atpG (ATP synthase gamma chain) in Mycobacterium tuberculosis

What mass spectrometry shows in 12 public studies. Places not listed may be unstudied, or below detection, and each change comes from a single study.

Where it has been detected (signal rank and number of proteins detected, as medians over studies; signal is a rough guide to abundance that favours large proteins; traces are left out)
* cultured cells [#170 of 2000 (11 studies, middle half 100 to 210)]

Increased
* zinc-limited vs zinc-replete medium, in Mycobacterium tuberculosis H37Rv cultures in Sauton's medium: 5x (n=3)

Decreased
* acid stress pH 4.5 vs pH 6.5, in culture filtrate of Mycobacterium tuberculosis clinical isolate S169 cultures: quantified only in pH 6.5 (n=3)